Galectin-3 affinity pull-down versus blocked control beads from human tear fluid

Galectin-3 is a lectin that binds β-galactoside-containing glycans and can crosslink glycoproteins. Human tear fluid was incubated with beads carrying covalently attached recombinant galectin-3 or with beads whose reactive groups were capped with Tris. Bound proteins were eluted with detergent, digested with trypsin and an O-glycoprotein-specific mucinase, and identified by tandem mass spectrometry. Proteins recovered more from galectin-3 beads than from control beads are candidate galectin-3 ligands in tears.

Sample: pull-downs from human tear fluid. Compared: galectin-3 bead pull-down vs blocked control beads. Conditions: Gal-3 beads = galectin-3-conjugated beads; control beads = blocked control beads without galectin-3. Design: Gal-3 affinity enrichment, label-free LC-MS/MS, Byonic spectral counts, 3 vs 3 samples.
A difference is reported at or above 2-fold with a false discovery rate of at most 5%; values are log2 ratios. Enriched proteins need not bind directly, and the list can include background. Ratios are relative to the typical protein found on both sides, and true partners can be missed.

Of 124 proteins compared, 7 were enriched.

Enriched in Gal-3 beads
GANAB, Neutral alpha-glucosidase AB	+4.4
IGLV3-10, Immunoglobulin lambda variable 3-10	+2.2
JCHAIN, Immunoglobulin J chain	+2.0
P0DOX2, Immunoglobulin alpha-2 heavy chain	+1.5

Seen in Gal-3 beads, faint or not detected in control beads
SMR3A, Submaxillary gland androgen-regulated protein 3A	3/3 replicates
MUCL1, Mucin-like protein 1	3/3 replicates
IGLV3-19, Immunoglobulin lambda variable 3-19	3/3 replicates

Several components of secretory IgA, which is heavily glycosylated, are recovered more on galectin-3 beads: the J chain, the alpha-2 heavy chain and lambda variable chains. Mucin-like protein 1, a small O-glycosylated secreted protein, and the glandular secretory protein SMR3A were detected only on galectin-3 beads. Enrichment here reflects binding relative to blocked beads, not abundance in tears, and some proteins may be captured indirectly through complexes.